**APRT, Pribosyltran domain-containing protein in Cavia porcellus**

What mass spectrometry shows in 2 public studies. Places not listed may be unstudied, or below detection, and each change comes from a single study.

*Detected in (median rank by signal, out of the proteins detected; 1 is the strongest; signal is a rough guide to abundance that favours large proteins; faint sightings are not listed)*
- cochlea — no. 290 of 1300 (1 study)
- sclera — no. 830 of 6100 (1 study)
- retina — no. 1100 of 6600 (1 study)
- choroid — no. 1400 of 6700 (1 study)